## Amuc_1283 Outer membrane autotransporter barrel domain protein, Akkermansia muciniphila

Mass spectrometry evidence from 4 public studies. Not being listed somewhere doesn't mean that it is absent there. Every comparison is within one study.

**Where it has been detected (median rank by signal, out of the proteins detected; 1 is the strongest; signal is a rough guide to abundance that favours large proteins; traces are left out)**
* cultured cells — no. 340 of 1100 (2 studies, 6 to 680)
* feces (Mus musculus with Bacteroides caecimuris with Akkermansia muciniphila) — no. 1200 of 3900 (1 study)

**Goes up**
* added Akkermansia muciniphila vs Bacteroides caecimuris alone, in control mice — feces of gnotobiotic mice colonized with Bacteroides caecimuris — quantified only in wild type, +Akkermansia (n=6)
* added Akkermansia muciniphila vs Bacteroides caecimuris alone, in Hsp60-deleted mice — feces of gnotobiotic mice colonized with Bacteroides caecimuris — quantified only in Hsp60 deletion, +Akkermansia (n=6)

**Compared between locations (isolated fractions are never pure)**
* extracellular vesicles vs EV-free supernatant — secreted fractions of Akkermansia muciniphila culture medium — 18-fold higher (n=3)